Triacylglycerol species in cultured human adipose stem cells

Adipose stem cells from subcutaneous abdominal fat of a healthy adult donor were kept undifferentiated in culture with FGF-2. They are the unedited controls in a study of how loss of the alcohol dehydrogenase ADH1B affects fat-cell precursors. Triacylglycerols were measured by targeted reversed-phase LC-MS/MS. Each species is named by one identified fatty acid plus the summed composition of the other two.

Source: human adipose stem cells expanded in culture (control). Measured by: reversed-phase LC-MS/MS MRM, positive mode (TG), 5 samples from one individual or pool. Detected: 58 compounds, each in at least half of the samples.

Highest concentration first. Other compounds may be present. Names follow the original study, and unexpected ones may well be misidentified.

TG 18:1_36:2
TG 16:0_36:2
TG 18:1_32:0
TG 18:1_32:1
TG 18:1_34:0
TG 16:1_36:2
TG 18:2_34:1
TG 18:0_36:2
TG 16:0_32:0
TG 22:6_36:2
TG 22:5_34:1
TG 18:2_36:2
TG 20:4_34:1
TG 20:4_36:2
TG 16:0_35:2
TG 16:1_32:0
TG 18:0_32:0
TG 18:1_30:0
TG 22:6_32:0
TG 18:2_32:0
TG 16:1_36:3
TG 20:4_32:0
TG 18:2_32:1
TG 18:1_33:0
TG 18:1_32:2
TG 22:5_32:0
TG 20:4_34:0
TG 18:1_36:4
TG 22:6_34:0
TG 20:4_34:2
TG 20:4_32:1
TG 16:1_35:1
TG 16:0_32:2
TG 16:0_36:4
TG 17:0_36:2
TG 18:1_36:0
TG 15:0_34:1
TG 18:1_30:1
TG 15:0_36:2
TG 14:0_36:1
TG 20:5_36:1
TG 18:0_36:4
TG 16:1_32:2
TG 17:0_32:1
TG 18:2_30:0
TG 20:2_34:0
TG 18:0_32:2
TG 14:0_35:1
TG 18:0_33:0
TG 20:4_36:4
TG 14:1_34:1
TG 18:2_32:2
TG 18:2_36:4
TG 14:1_36:2
TG 18:3_36:3
TG 14:0_36:4
TG 14:0_34:3
TG 20:3_34:0

Oleate- and palmitate-containing species dominate, led by TG 18:1_36:2 and TG 16:0_36:2. Because each transition detects the loss of only one fatty acid, a single triacylglycerol can appear under more than one name. These names therefore do not define unique molecules.